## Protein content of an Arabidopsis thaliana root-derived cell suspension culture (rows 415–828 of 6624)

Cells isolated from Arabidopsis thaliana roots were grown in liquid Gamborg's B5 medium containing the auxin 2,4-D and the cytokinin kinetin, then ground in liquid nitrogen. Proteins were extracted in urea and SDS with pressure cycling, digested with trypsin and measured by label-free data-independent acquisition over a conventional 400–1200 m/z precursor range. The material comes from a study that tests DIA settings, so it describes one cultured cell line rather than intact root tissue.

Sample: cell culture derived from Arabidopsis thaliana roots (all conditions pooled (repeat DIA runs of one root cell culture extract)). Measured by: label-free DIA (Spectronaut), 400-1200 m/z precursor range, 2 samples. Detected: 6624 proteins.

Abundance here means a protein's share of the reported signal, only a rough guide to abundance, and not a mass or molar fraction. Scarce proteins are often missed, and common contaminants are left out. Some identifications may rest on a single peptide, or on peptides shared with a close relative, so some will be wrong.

415. Thioredoxin reductase 2 (NTR2) | 0.047%
416. Guanosine nucleotide diphosphate dissociation inhibitor 1 (GDI1) | 0.047%
417. Chaperone protein ClpC2, chloroplastic (CLPC2) | 0.047%
418. Cytochrome b-c1 complex subunit 8-1, mitochondrial (UCRQ-1/UCRQ-2) | 0.047%
419. Cytochrome b-c1 complex subunit 7-1, mitochondrial (QCR7-1) | 0.047%
420. Eukaryotic initiation factor 4A-III homolog (EIF4A3) | 0.047%
421. Small ribosomal subunit protein bS18c (rps18) | 0.047%
422. (thale cress) hypothetical protein (At1g56580) | 0.047%
423. T-complex protein 1 subunit epsilon (CCT5) | 0.046%
424. Proteasome subunit alpha type-4-A (PAC1) | 0.046%
425. Alcohol dehydrogenase class-3 (ADH2) | 0.046%
426. 26S proteasome non-ATPase regulatory subunit 12 homolog A (RPN5A) | 0.046%
427. Glutathione S-transferase U13 (GSTU13) | 0.046%
428. Obg-like ATPase 1 (YchF1) | 0.045%
429. Gibberellin-regulated protein 1 (GASA1) | 0.045%
430. NAD(P)H dehydrogenase (quinone) FQR1 (FQR1) | 0.045%
431. AT2G34250 protein (At2g34250) | 0.045%
432. 26S proteasome non-ATPase regulatory subunit 2 homolog A (RPN1A) | 0.045%
433. 26S proteasome regulatory subunit 6B homolog (RPT3) | 0.045%
434. T-complex protein 1 subunit delta (CCT4) | 0.044%
435. Cytochrome c1 1, heme protein, mitochondrial (CYC1-1) | 0.044%
436. Proteasome subunit alpha type-5-A (PAE1) | 0.044%
437. Peroxidase 12 (PER12) | 0.044%
438. Aspartic proteinase A1 (APA1) | 0.044%
439. ATPase 1, plasma membrane-type (AHA1) | 0.044%
440. F-box/LRR-repeat protein 10 (FBL10) | 0.044%
441. Peptidyl-prolyl cis-trans isomerase FKBP62 (FKBP62) | 0.044%
442. Glutamine synthetase cytosolic isozyme 1-4 (GLN1-4) | 0.044%
443. Thiohydroximate-O-sulfate sulfur/sulfate-lyase (nitrile-forming) NSP2 (NSP2) | 0.044%
444. Tubulin alpha-6 chain (TUBA6) | 0.043%
445. Monocopper oxidase-like protein SKU5 (SKU5) | 0.043%
446. Coatomer subunit alpha-1 (At1g62020) | 0.043%
447. Adenylosuccinate synthetase, chloroplastic (PURA) | 0.043%
448. Glycine--tRNA ligase, mitochondrial 1 (At1g29880) | 0.043%
449. Probable NADH dehydrogenase [ubiquinone] 1 alpha subcomplex subunit 5, mitochondrial (At5g52840) | 0.043%
450. Protein BIIDXI (BDX) | 0.043%
451. Chaperonin 60 subunit alpha 1, chloroplastic (CPN60A1) | 0.043%
452. Indole-3-acetic acid-amido synthetase GH3.3 (GH3.3) | 0.043%
453. TRAF-like family protein (At3g20370) | 0.043%
454. Phosphoglycerate kinase 2, chloroplastic (At1g56190) | 0.043%
455. Band 7 domain-containing protein (At4g27585) | 0.043%
456. Polyubiquitin 8 (UBQ8) | 0.043%
457. (6-4)DNA photolyase (UVR3) | 0.043%
458. Early nodulin-like protein 2 (ENODL2) | 0.043%
459. Small ribosomal subunit protein uS10y (RPS20B) | 0.043%
460. Acyl carrier protein 2, mitochondrial (MTACP2) | 0.043%
461. ATP sulfurylase 1, chloroplastic (APS1) | 0.042%
462. Argininosuccinate synthase, chloroplastic (At4g24830) | 0.042%
463. RAP domain-containing protein, chloroplastic (RAP) | 0.042%
464. Cytochrome c oxidase subunit 6b-1 (COX6B-1) | 0.042%
465. Ribosomal protein S21 family protein (At5g63300) | 0.042%
466. Endoglucanase 23 (At4g39000) | 0.042%
467. Proteasome subunit alpha type-3 (PAG1) | 0.042%
468. Receptor-like protein 33 (RLP33) | 0.042%
469. Leucine-rich repeat (LRR) family protein (At1g33590) | 0.042%
470. Alcohol dehydrogenase-like protein (At3g26760) | 0.042%
471. Peptidyl-prolyl cis-trans isomerase CYP19-3 (CYP19-3) | 0.042%
472. LL-diaminopimelate aminotransferase, chloroplastic (DAP) | 0.042%
473. Protein TOPLESS (TPL) | 0.042%
474. Glutamate--tRNA ligase, cytoplasmic (At5g26710) | 0.042%
475. Glutamine synthetase cytosolic isozyme 1-3 (GLN1-3) | 0.042%
476. DNA-directed RNA polymerase I subunit 2 (NRPA2) | 0.042%
477. 26S proteasome non-ATPase regulatory subunit 3 homolog A (RPN3A) | 0.042%
478. LysM domain-containing GPI-anchored protein 1 (LYM1) | 0.042%
479. High mobility group B protein 4 (HMGB4) | 0.042%
480. (thale cress) hypothetical protein (At4g24805) | 0.042%
481. AT5G08570.1 | 0.042%
482. Aquaporin PIP1-2 (PIP1-2) | 0.042%
483. (thale cress) hypothetical protein (At4g27450) | 0.042%
484. Mitochondrial import receptor subunit TOM40-1 (TOM40-1) | 0.041%
485. Caffeoyl-CoA O-methyltransferase 1 (CCOAOMT1) | 0.041%
486. Small ribosomal subunit protein uS12y (RPS23B) | 0.041%
487. Large ribosomal subunit protein eL32z (RPL32A) | 0.041%
488. Cytochrome b-c1 complex subunit 10, mitochondrial (UCRY) | 0.041%
489. Probable histone H2A.7 (At5g59870) | 0.041%
490. Tubulin beta-7 chain (TUBB7) | 0.041%
491. Large ribosomal subunit protein eL38z/eL38y (RPL38A) | 0.041%
492. Serine/arginine-rich splicing factor SR34A (SR34A) | 0.041%
493. Anaerobic nitrite reductase AHB1 (AHB1) | 0.041%
494. Proteasome subunit beta type-1 (PBF1) | 0.041%
495. Endoplasmic reticulum transmembrane protein (At1g48440) | 0.04%
496. Aquaporin PIP1-3 (PIP1-3) | 0.04%
497. Gamma carbonic anhydrase 2, mitochondrial (GAMMACA2) | 0.04%
498. (thale cress) hypothetical protein (At1g06440) | 0.04%
499. Heat shock 70 kDa protein BIP3 (BIP3) | 0.04%
500. Cytochrome b-c1 complex subunit Rieske-1, mitochondrial (UCR1-1/UCR1-2) | 0.04%
501. Ras-related protein RABG3c (RABG3C) | 0.04%
502. GDSL esterase/lipase APG (APG) | 0.04%
503. 26S proteasome regulatory subunit 4 homolog A (RPT2A) | 0.04%
504. Probable small nuclear ribonucleoprotein G (At2g23930) | 0.039%
505. Uncharacterized protein At3g23450 (At3g23450) | 0.039%
506. Cold shock protein 1 (CSP1) | 0.039%
507. V-type proton ATPase subunit G1 (VHA-G1) | 0.039%
508. Dirigent protein 7 (DIR7) | 0.039%
509. Bet v I/Major latex protein domain-containing protein (At4g23670) | 0.039%
510. 26S proteasome non-ATPase regulatory subunit 7 homolog A (RPN8A) | 0.039%
511. Histone deacetylase HDT1 (HDT1) | 0.039%
512. Beta-D-glucan exohydrolase-like protein (At5g20950) | 0.039%
513. Heat shock factor-binding protein (HSBP) | 0.039%
514. V-type proton ATPase subunit C (VHA-C) | 0.039%
515. Pentatricopeptide repeat-containing protein At4g14820 (PCMP-H3) | 0.039%
516. T-complex protein 1 subunit theta (CCT8) | 0.039%
517. Small ribosomal subunit protein eS6z (RPS6A) | 0.039%
518. Mitochondrial dicarboxylate/tricarboxylate transporter DTC (DTC) | 0.039%
519. Protein DJ-1 homolog B (DJ1B) | 0.038%
520. Thiosulfate/3-mercaptopyruvate sulfurtransferase 1, mitochondrial (STR1) | 0.038%
521. NADH dehydrogenase [ubiquinone] flavoprotein 1, mitochondrial (At5g08530) | 0.038%
522. H/ACA ribonucleoprotein complex subunit 2-like protein (At5g08180) | 0.038%
523. Eukaryotic translation initiation factor 3 subunit C (TIF3C1) | 0.038%
524. PLAT domain-containing protein 2 (PLAT2) | 0.038%
525. Ras-related protein RABA1c (RABA1C) | 0.038%
526. Coatomer subunit beta-1 (At4g31480) | 0.038%
527. ABSCISIC ACID-INSENSITIVE 5-like protein 5 (ABF2) | 0.038%
528. Dihydrolipoyllysine-residue acetyltransferase component 3 of pyruvate dehydrogenase complex, mitochondrial (At1g54220) | 0.038%
529. ATP-dependent Clp protease proteolytic subunit 3, chloroplastic (CLPP3) | 0.038%
530. 14-3-3-like protein G-BOX factor 14 kappa (GRF8) | 0.038%
531. Nitrilase 2 (NIT2) | 0.038%
532. Cold shock protein 2 (CSP2) | 0.038%
533. UDP-glycosyltransferase 85A2 (UGT85A2) | 0.038%
534. Biotin carboxylase, chloroplastic (CAC2) | 0.037%
535. Mitochondrial import inner membrane translocase subunit TIM9 (TIM9) | 0.037%
536. Mitochondrial import receptor subunit TOM20-2 (TOM20-2) | 0.037%
537. Expansin-like A1 (EXLA1) | 0.037%
538. Cytochrome b (MT-CYB) | 0.037%
539. PYK10-binding protein 2 (PBP2) | 0.037%
540. MLP-like protein 34 (MLP34) | 0.037%
541. Prohibitin-3, mitochondrial (PHB3) | 0.037%
542. Small ribosomal subunit protein eS27w (RPS27D) | 0.037%
543. Proteasome subunit beta type-7-A (PBB1) | 0.037%
544. AT3G53990.1 | 0.037%
545. Probable peroxidase 61 (PER61) | 0.037%
546. Dihydrolipoyllysine-residue acetyltransferase component 2 of pyruvate dehydrogenase complex, mitochondrial (At3g13930) | 0.037%
547. GrpE protein homolog 2, mitochondrial (Mge2) | 0.037%
548. Aminopeptidase M1 (APM1) | 0.037%
549. Adenine phosphoribosyltransferase 1, chloroplastic (APT1) | 0.037%
550. Glutamate--cysteine ligase, chloroplastic (GSH1) | 0.037%
551. Large ribosomal subunit protein uL4y (RPL4D) | 0.037%
552. Probable histone H2A.5 (At5g27670) | 0.037%
553. Aspartyl protease family protein 2 (APF2) | 0.037%
554. Aspartate aminotransferase 3, chloroplastic (ASP3) | 0.037%
555. T-complex protein 1 subunit beta (CCT2) | 0.037%
556. Ubiquitin receptor RAD23c (RAD23C) | 0.036%
557. HIPL1 protein (HIPL1) | 0.036%
558. 26S proteasome non-ATPase regulatory subunit 8 homolog A (RPN12A) | 0.036%
559. Fasciclin-like arabinogalactan protein 8 (FLA8) | 0.036%
560. Serine hydroxymethyltransferase 3, chloroplastic (SHM3) | 0.036%
561. ATP synthase protein MI25 (ATP4) | 0.036%
562. OVARIAN TUMOR DOMAIN-containing deubiquitinating enzyme 4 (OTU4) | 0.036%
563. Patellin-2 (PATL2) | 0.036%
564. Dihydrolipoyllysine-residue succinyltransferase component of 2-oxoglutarate dehydrogenase complex 1, mitochondrial (At5g55070) | 0.036%
565. Importin subunit alpha-1 (IMPA1) | 0.036%
566. Short-chain dehydrogenase reductase 3a (SDR3a) | 0.036%
567. Uncharacterized protein At5g48480 (At5g48480) | 0.036%
568. NADH dehydrogenase [ubiquinone] 1 alpha subcomplex subunit 13-B (At2g33220) | 0.036%
569. NADH dehydrogenase [ubiquinone] 1 alpha subcomplex subunit 9, mitochondrial (At2g20360) | 0.036%
570. Imidazole glycerol phosphate synthase hisHF, chloroplastic (HISN4) | 0.036%
571. Histone H3.1 (HTR2/At1g13370/At5g65350) | 0.036%
572. Importin subunit alpha-2 (IMPA2) | 0.036%
573. Xyloglucan endotransglucosylase/hydrolase protein 4 (XTH4) | 0.035%
574. Retinoblastoma-related protein 1 (RBR1) | 0.035%
575. Succinate dehydrogenase subunit 6, mitochondrial (SDH6) | 0.035%
576. ARM repeat superfamily protein (At5g36230) | 0.035%
577. Small ribosomal subunit protein uS8x (RPS15AD) | 0.035%
578. Actin-depolymerizing factor 3 (ADF3) | 0.035%
579. Gamma carbonic anhydrase-like 1, mitochondrial (GAMMACAL1) | 0.035%
580. DUF3700 domain-containing protein (At5g43830) | 0.035%
581. Non-specific lipid transfer protein GPI-anchored 1 (LTPG1) | 0.035%
582. Glutathione reductase, cytosolic (At3g24170) | 0.035%
583. AT5G14030.1 | 0.035%
584. Pyruvate kinase (At3g52990) | 0.035%
585. (thale cress) hypothetical protein (At4g12390) | 0.035%
586. B3 domain-containing protein At2g31862 (At2g31862/PCMP-E101) | 0.035%
587. Ferredoxin--NADP reductase, root isozyme 1, chloroplastic (RFNR1) | 0.035%
588. Glucose-6-phosphate isomerase 1, chloroplastic (PGI1) | 0.035%
589. Basic endochitinase B (CHI-B) | 0.035%
590. Annexin D1 (ANN1) | 0.035%
591. Pyruvate dehydrogenase E1 component subunit alpha-1, mitochondrial (E1 ALPHA) | 0.035%
592. UTP--glucose-1-phosphate uridylyltransferase 2 (UGP2) | 0.035%
593. Ubiquitin-conjugating enzyme E2 variant 1C (UEV1C) | 0.035%
594. Small ribosomal subunit protein eS25y (RPS25B) | 0.034%
595. Pathogenesis-related thaumatin superfamily protein (At2g28790) | 0.034%
596. 14-3-3-like protein GF14 omega (GRF2) | 0.034%
597. Diaminopimelate decarboxylase 1, chloroplastic (LYSA1) | 0.034%
598. Isoleucine--tRNA ligase, cytoplasmic (At4g10320) | 0.034%
599. Serine carboxypeptidase-like 49 (SCPL49) | 0.034%
600. Isocitrate dehydrogenase [NAD] catalytic subunit 6, mitochondrial (IDH6) | 0.034%
601. Glutamate dehydrogenase 2 (GDH2) | 0.034%
602. Threonine--tRNA ligase, mitochondrial 1 (THRRS) | 0.034%
603. T-complex protein 1 subunit zeta 1 (CCT6A) | 0.034%
604. Acetolactate synthase, chloroplastic (ALS) | 0.034%
605. Annexin D6 (ANN6) | 0.034%
606. Dihydroxy-acid dehydratase, chloroplastic (DHAD) | 0.034%
607. AT4g30010/F6G3_40 (At4g30010) | 0.034%
608. GLABROUS1 enhancer-binding protein-like (GEBPL) | 0.034%
609. L-ascorbate peroxidase S, chloroplastic/mitochondrial (APXS) | 0.034%
610. Probable beta-D-xylosidase 7 (BXL7) | 0.034%
611. DEAD-box ATP-dependent RNA helicase 37 (RH37) | 0.034%
612. 26S proteasome non-ATPase regulatory subunit 4 homolog (RPN10) | 0.034%
613. Proteasome subunit beta type-3-A (PBC1) | 0.033%
614. AT3G44100.1 | 0.033%
615. Dipeptide epimerase (At3g18270) | 0.033%
616. Acid phosphatase (At4g29270) | 0.033%
617. NADH dehydrogenase [ubiquinone] iron-sulfur protein 2 (NAD7) | 0.033%
618. Flavone 3'-O-methyltransferase 1 (OMT1) | 0.033%
619. Pyrophosphate--fructose 6-phosphate 1-phosphotransferase subunit alpha 1 (PFP-ALPHA1) | 0.033%
620. Ran-binding protein 1 homolog a (RANBP1A) | 0.033%
621. Probable calcium-binding protein CML13 (CML13) | 0.033%
622. Triosephosphate isomerase, chloroplastic (TIM) | 0.033%
623. Probable voltage-gated potassium channel subunit beta (KAB1) | 0.033%
624. Zinc finger BED domain-containing protein DAYSLEEPER (HAT) | 0.033%
625. Arginine--tRNA ligase, cytoplasmic (At1g66530) | 0.033%
626. Calnexin homolog 2 (At5g07340) | 0.033%
627. Dynamin-2B (DRP2B) | 0.033%
628. Proteasome subunit alpha type-1-A (PAF1) | 0.033%
629. Nuclear transport factor 2 (NTF2) | 0.033%
630. 2,3-bisphosphoglycerate-independent phosphoglycerate mutase 1 (PGM1) | 0.033%
631. Dihydrolipoyl dehydrogenase 1, mitochondrial (LPD1) | 0.033%
632. DNA polymerase zeta catalytic subunit (REV3) | 0.033%
633. FAM10 family protein At4g22670 (At4g22670) | 0.033%
634. Chaperonin CPN60-like 2, mitochondrial (At3g13860) | 0.033%
635. Uncharacterized protein (At1g23170) | 0.033%
636. PLAT domain-containing protein 1 (PLAT1) | 0.033%
637. 26S proteasome non-ATPase regulatory subunit 14 homolog (RPN11) | 0.033%
638. 6-phosphogluconate dehydrogenase, decarboxylating 3, chloroplastic (PGD3) | 0.033%
639. 26S proteasome non-ATPase regulatory subunit 11 homolog (RPN6) | 0.032%
640. Ypt/Rab-GAP domain of gyp1p superfamily protein (At3g59570) | 0.032%
641. Small ribosomal subunit protein uS11x (RPS14C) | 0.032%
642. 26S proteasome non-ATPase regulatory subunit 1 homolog A (RPN2A) | 0.032%
643. Allene oxide cyclase 3, chloroplastic (AOC3) | 0.032%
644. Small ribosomal subunit protein eS17z (RPS17A/RPS17B/RPS17C/…) | 0.032%
645. NADH dehydrogenase [ubiquinone] flavoprotein 2, mitochondrial (At4g02580) | 0.032%
646. NADH dehydrogenase [ubiquinone] iron-sulfur protein 1, mitochondrial (EMB1467) | 0.032%
647. Uncharacterized protein (At3g57990) | 0.032%
648. Protease Do-like 4, mitochondrial (DEGP4) | 0.032%
649. Probable sucrose-phosphatase 3b (SPP3B) | 0.032%
650. Threonine synthase 1, chloroplastic (TS1) | 0.032%
651. Methyl-CpG-binding domain-containing protein 10 (MBD10) | 0.032%
652. Plastidial pyruvate kinase 2 (PKP2) | 0.032%
653. Carbamoyl phosphate synthase small chain, chloroplastic (CARA) | 0.032%
654. 26S proteasome non-ATPase regulatory subunit 13 homolog B (RPN9B) | 0.032%
655. Monodehydroascorbate reductase 2 (MDAR2) | 0.032%
656. Small nuclear ribonucleoprotein-associated protein (At4g20440) | 0.032%
657. Probable UDP-arabinopyranose mutase 5 (RGP5) | 0.032%
658. AT4G00860.1 | 0.031%
659. Gamma carbonic anhydrase-like 2, mitochondrial (GAMMACAL2) | 0.031%
660. Protein KAKU4 (KAKU4) | 0.031%
661. AT3G07480.1 | 0.031%
662. SKA complex subunit 1 homolog (At3g60660) | 0.031%
663. Phosphatidylinositol 3,4,5-trisphosphate 3-phosphatase and protein-tyrosine-phosphatase PTEN2B (PTEN2B) | 0.031%
664. AT5G35430.1 | 0.031%
665. Probable cysteine protease RD21B (RD21B) | 0.031%
666. Large ribosomal subunit protein uL1y (RPL10AB) | 0.031%
667. Cysteine proteinase RD21A (RD21A) | 0.031%
668. AT4G16450.1 | 0.031%
669. ADP,ATP carrier protein 2, chloroplastic (AATP2) | 0.031%
670. Probable alpha-mannosidase At5g13980 (At5g13980) | 0.031%
671. Indole-3-acetic acid-amido synthetase GH3.6 (GH3.6) | 0.031%
672. Fumarate hydratase 1, mitochondrial (FUM1) | 0.031%
673. Serine/threonine-protein phosphatase 2A 65 kDa regulatory subunit A alpha isoform (PP2AA1) | 0.031%
674. Heat shock 70 kDa protein 7, chloroplastic (HSP70-7) | 0.031%
675. Iron-sulfur cluster assembly protein 2 (ISU2) | 0.031%
676. 26S proteasome regulatory subunit 7 homolog A (RPT1A) | 0.031%
677. Apoptosis inhibitory protein 5 (API5) (At2g34040) | 0.031%
678. Probable nucleolar protein 5-1 (NOP5-1) | 0.031%
679. Putative 4-hydroxy-4-methyl-2-oxoglutarate aldolase 1 (At3g02770) | 0.031%
680. Peptidyl-prolyl cis-trans isomerase Pin1 (PIN1) | 0.031%
681. Prohibitin-2, mitochondrial (PHB2) | 0.031%
682. PHD finger protein ALFIN-LIKE 7 (AL7) | 0.03%
683. Large ribosomal subunit protein P2z (RPP2A) | 0.03%
684. Small nuclear ribonucleoprotein Sm D2 (At2g47640) | 0.03%
685. Leucine-rich repeat-containing N-terminal plant-type domain-containing protein (At5g12940) | 0.03%
686. GMP synthase [glutamine-hydrolyzing] (At1g63660) | 0.03%
687. 6-phosphogluconate dehydrogenase, decarboxylating 2 (PGD2) | 0.03%
688. Ribonuclease TUDOR 2 (TSN2) | 0.03%
689. Calreticulin-2 (CRT2) | 0.03%
690. Protein EXPORTIN 1A (XPO1) | 0.03%
691. AT3G47800.1 | 0.03%
692. Aspartate carbamoyltransferase, chloroplastic (PYRB) | 0.03%
693. Protein RETICULATA-RELATED 4, chloroplastic (RER4) | 0.03%
694. Aconitate hydratase 2, mitochondrial (ACO2) | 0.03%
695. Formate--tetrahydrofolate ligase (THFS) | 0.03%
696. NADP-dependent malic enzyme 2 (NADP-ME2) | 0.03%
697. Succinate dehydrogenase [ubiquinone] flavoprotein subunit 2, mitochondrial (SDH1-2) | 0.03%
698. AT3g17020/K14A17_14 (At3g17020) | 0.03%
699. Eukaryotic translation initiation factor 3 subunit L (At5g25754) | 0.03%
700. Glutamate decarboxylase 1 (GAD1) | 0.03%
701. Acetylglutamate kinase, chloroplastic (NAGK) | 0.03%
702. Proteasome subunit alpha type-6-A (PAA1) | 0.03%
703. Proliferating cellular nuclear antigen 1 (PCNA) | 0.03%
704. Asparagine synthetase [glutamine-hydrolyzing] 3 (ASN3) | 0.03%
705. NADH dehydrogenase [ubiquinone] iron-sulfur protein 3 (NAD9) | 0.03%
706. AT3G61820.1 | 0.029%
707. RGG repeats nuclear RNA binding protein A (RGGA) | 0.029%
708. Acetylornithine aminotransferase, chloroplastic/mitochondrial (WIN1) | 0.029%
709. Probable phosphoglucomutase, cytoplasmic 1 (At1g23190) | 0.029%
710. Outer envelope pore protein 16-3, chloroplastic/mitochondrial (OEP163) | 0.029%
711. NEDD8-activating enzyme E1 catalytic subunit (ECR1) | 0.029%
712. Probable disease resistance protein At5g45490 (At5g45490) | 0.029%
713. ATP synthase protein YMF19 (YMF19) | 0.029%
714. Ubiquitin carboxyl-terminal hydrolase 6 (UBP6) | 0.029%
715. Serine/threonine-protein phosphatase 2A 65 kDa regulatory subunit A beta isoform (PP2AA2) | 0.029%
716. Monolignol oxidoreductase AtBBE-like 13 (At1g30760) | 0.029%
717. THO complex subunit 4A (ALY1) | 0.029%
718. Uncharacterized TPR repeat-containing protein At1g05150 (At1g05150) | 0.029%
719. Early nodulin-like protein 14 (ENODL14) | 0.029%
720. Glutathione S-transferase 3, mitochondrial (At1g65820) | 0.029%
721. Eukaryotic translation initiation factor 3 subunit B (TIF3B1) | 0.029%
722. J domain-containing protein (At2g35540) | 0.029%
723. Translocon-associated protein subunit alpha (At2g21160) | 0.029%
724. Protein EXORDIUM-like 2 (EXL2) | 0.029%
725. Succinate-semialdehyde dehydrogenase, mitochondrial (ALDH5F1) | 0.029%
726. Jacalin-related lectin 13 (JAL13) | 0.029%
727. Coatomer subunit beta'-3 (At3g15980) | 0.029%
728. Puromycin-sensitive aminopeptidase (MPA1) | 0.028%
729. Cyclase-like protein 1 (CYCLASE1) | 0.028%
730. Dolichyl-diphosphooligosaccharide--protein glycosyltransferase 48 kDa subunit (OST48) | 0.028%
731. Amidophosphoribosyltransferase 2, chloroplastic (ASE2) | 0.028%
732. Large ribosomal subunit protein P2w (RPP2D) | 0.028%
733. (thale cress) hypothetical protein (At5g61220) | 0.028%
734. Isopentenyl-diphosphate Delta-isomerase II, chloroplastic (IPP2) | 0.028%
735. Uncharacterized protein At5g07970 (At5g07970) | 0.028%
736. MD-2-related lipid-recognition domain-containing protein (At5g23830) | 0.028%
737. Probable phospholipid hydroperoxide glutathione peroxidase 6, mitochondrial (GPX6) | 0.028%
738. 3-hydroxyacyl-[acyl-carrier-protein] dehydratase (At5g10160) | 0.028%
739. Indole-3-acetic acid-amido synthetase GH3.5 (GH3.5) | 0.028%
740. Tubulin beta-4 chain (TUBB4) | 0.028%
741. Putative 4-hydroxy-4-methyl-2-oxoglutarate aldolase 2 (At5g16450) | 0.028%
742. Serine/arginine-rich SC35-like splicing factor SCL33 (SCL33) | 0.028%
743. Aminopeptidase P2 (APP2) | 0.028%
744. Small ribosomal subunit protein eS26x (RPS26C) | 0.028%
745. Organellar oligopeptidase A, chloroplastic/mitochondrial (OOP) | 0.028%
746. (thale cress) hypothetical protein (At4g29480) | 0.027%
747. Cytochrome b5 isoform E (CYTB5-E) | 0.027%
748. Histone H3-like 1 (At1g13370) | 0.027%
749. Thiosulfate sulfurtransferase 18 (STR18) | 0.027%
750. Large ribosomal subunit protein P3y (RPP3B) | 0.027%
751. T14P8.17 (At4g02360) | 0.027%
752. Aldehyde dehydrogenase family 2 member B4, mitochondrial (ALDH2B4) | 0.027%
753. Eukaryotic aspartyl protease family protein (At5g19110) | 0.027%
754. NAD-dependent malic enzyme 1, mitochondrial (NAD-ME1) | 0.027%
755. EP1-like glycoprotein 2 (At1g78830) | 0.027%
756. 3-oxo-Delta(4,5)-steroid 5-beta-reductase (VEP1) | 0.027%
757. NADH dehydrogenase [ubiquinone] iron-sulfur protein 4, mitochondrial (FRO1) | 0.027%
758. Biotin carboxyl carrier protein of acetyl-CoA carboxylase 1, chloroplastic (BCCP1) | 0.027%
759. Long chain acyl-CoA synthetase 4 (LACS4) | 0.027%
760. Eukaryotic translation initiation factor 3 subunit like protein (At3g11400) | 0.027%
761. Diaminopimelate epimerase, chloroplastic (DAPF) | 0.027%
762. Eukaryotic translation initiation factor 3 subunit A (TIF3A1) | 0.027%
763. Ubiquitin-conjugating enzyme E2 28 (UBC28) | 0.027%
764. Asparagine--tRNA ligase, cytoplasmic 1 (SYNC1) | 0.027%
765. AT1G48860.1 | 0.027%
766. Monothiol glutaredoxin-S15, mitochondrial (GRXS15) | 0.027%
767. Cold shock domain-containing protein 4 (CSP4) | 0.027%
768. Caffeoylshikimate esterase (CSE) | 0.027%
769. Uncharacterized protein (At5g64250) | 0.027%
770. protein-synthesizing GTPase (At1g04170) | 0.027%
771. AIG2-like protein B (AIG2LB) | 0.027%
772. Eukaryotic translation initiation factor 2 subunit beta (EIF2B) | 0.027%
773. Polygalacturonase inhibitor 1 (PGIP1) | 0.027%
774. Ubiquitin-conjugating enzyme E2 36 (UBC36) | 0.026%
775. NAD(P)-binding Rossmann-fold superfamily protein (At1g01800) | 0.026%
776. Mitochondrial Rho GTPase 1 (MIRO1) | 0.026%
777. Protein STRICTOSIDINE SYNTHASE-LIKE 10 (SSL10) | 0.026%
778. Probable glucan endo-1,3-beta-glucosidase At4g16260 (At4g16260) | 0.026%
779. Phenylcoumaran benzylic ether reductase 1 (PCBER1) | 0.026%
780. Transmembrane 9 superfamily member 12 (TMN12) | 0.026%
781. SKP1-like protein 1A (SKP1A) | 0.026%
782. J domain-containing protein (At1g10350) | 0.026%
783. Serine/arginine-rich splicing factor RSZ22 (RSZ22) | 0.026%
784. WPP domain-containing protein 2 (WPP2) | 0.026%
785. V-type proton ATPase subunit a2 (VHA-a2) | 0.026%
786. Eukaryotic translation initiation factor 3 subunit F (TIF3F1) | 0.026%
787. Protein KINESIN LIGHT CHAIN-RELATED 2 (KLCR2) | 0.026%
788. UDP-D-apiose/UDP-D-xylose synthase 2 (AXS2) | 0.026%
789. Early nodulin-like protein 15 (ENODL15) | 0.026%
790. DNA-directed RNA polymerase II subunit 2 (NRPB2) | 0.026%
791. Very-long-chain 3-oxoacyl-CoA reductase 1 (KCR1) | 0.026%
792. Transmembrane 9 superfamily member 2 (TMN2) | 0.026%
793. NAD-dependent epimerase/dehydratase domain-containing protein (At5g58490) | 0.026%
794. ARM repeat superfamily protein (At3g08943) | 0.026%
795. Ubiquitin C-terminal hydrolase 12 (UBP12) | 0.026%
796. BTB/POZ domain protein (At3g19920) | 0.026%
797. Ubiquitin-activating enzyme E1 1 (UBA1) | 0.026%
798. Nascent polypeptide-associated complex subunit alpha-like protein 2 (At3g49470) | 0.026%
799. Leucine aminopeptidase (LKHA4) | 0.026%
800. AT3G46430.1 | 0.026%
801. Glycine-rich RNA-binding protein 5, mitochondrial (RBG5) | 0.026%
802. Bifunctional protein FolD 2 (FOLD2) | 0.025%
803. NADH dehydrogenase [ubiquinone] 1 alpha subcomplex subunit 2 (At5g47890) | 0.025%
804. Alcohol dehydrogenase-like protein (At3g26770) | 0.025%
805. Glutathione S-transferase DHAR1, mitochondrial (DHAR1) | 0.025%
806. UDP-arabinopyranose mutase 2 (RGP2) | 0.025%
807. Tripeptidyl-peptidase 2 (TPP2) | 0.025%
808. Berberine bridge enzyme-like 24 (At5g44380) | 0.025%
809. Wound-induced basic protein (At3g07230) | 0.025%
810. Aquaporin TIP1-2 (TIP1-2) | 0.025%
811. Cysteine proteinase inhibitor 6 (CYS6) | 0.025%
812. 3-isopropylmalate dehydrogenase 3, chloroplastic (IMDH3) | 0.025%
813. Nuclear transport factor 2A (NTF2A) | 0.025%
814. UMP-CMP kinase 3 (UMK3) | 0.025%
815. Isocitrate dehydrogenase [NADP], chloroplastic/mitochondrial (At5g14590) | 0.025%
816. ATP-dependent 6-phosphofructokinase 3 (PFK3) | 0.025%
817. Protein groES (At1g23100) | 0.025%
818. Pentatricopeptide repeat-containing protein At3g04760, chloroplastic (At3g04760) | 0.025%
819. Eukaryotic translation initiation factor 3 subunit I (TIF3I1) | 0.025%
820. Phospho-2-dehydro-3-deoxyheptonate aldolase 1, chloroplastic (DHS1) | 0.025%
821. Cytochrome c oxidase subunit 5b-1, mitochondrial (COX5B-1) | 0.025%
822. Large ribosomal subunit protein uL24z (RPL26A) | 0.025%
823. Protein EXORDIUM-like 4 (EXL4) | 0.025%
824. Pre-mRNA-processing factor 19 homolog 2 (PRP19B) | 0.025%
825. AT3G53400.1 | 0.025%
826. Small ribosomal subunit protein uS4y (RPS9C) | 0.025%
827. Probable polyamine oxidase 5 (PAO5) | 0.025%
828. Inosine-5'-monophosphate dehydrogenase 2 (At1g16350) | 0.025%